## Arabidopsis thaliana SRP9, Signal recognition particle 9 kDa protein

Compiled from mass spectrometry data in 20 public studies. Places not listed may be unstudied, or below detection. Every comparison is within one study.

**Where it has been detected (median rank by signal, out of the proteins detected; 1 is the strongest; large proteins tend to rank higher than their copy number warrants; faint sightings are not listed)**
- mature pollen; no. 1300 of 3700 (1 study)
- dry seed; no. 1200 of 2800 (1 study)
- root; no. 1900 of 5700 (4 studies, 1200 to 2400)
- seed; no. 2400 of 7800 (1 study)
- seedling; no. 2100 of 5000 (7 studies, 1000 to 4200)
- whole plant; no. 3000 of 7700 (2 studies, 2800 to 3100)
- cultured cells; no. 2400 of 4700 (2 studies, 620 to 4200)
- shoot; no. 3000 of 5200 (2 studies)

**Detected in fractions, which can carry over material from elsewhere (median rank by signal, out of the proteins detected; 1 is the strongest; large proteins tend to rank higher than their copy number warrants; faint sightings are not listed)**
- seed, monosomes; no. 1700 of 6300 (1 study)

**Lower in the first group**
- whole seedlings of Arabidopsis thaliana Col-0 grown 3 days in the dark | 72 h white light vs 0 h (etiolated) | 2.5x (n=3)
- whole seedlings of Arabidopsis thaliana Col-0 grown 3 days in the dark | 96 h white light vs 0 h (etiolated) | 3.2x (n=3)
- Arabidopsis thaliana Col-0 plants | carbon starvation vs control with carbon | 1.6x (n=4)
- Arabidopsis thaliana plants | nitrogen starvation vs control with nitrogen, in atg5 knockout | 2.1x (n=4)

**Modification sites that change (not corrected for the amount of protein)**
- K87 ubiquitination (K-ε-GG) (Q9SMU7): 10-day-old Arabidopsis thaliana seedlings | dexamethasone (10 µM, 6 h, VND7 induction) vs mock, in VND7-VP16-GR line | quantified only in VND7 DEX (n=4)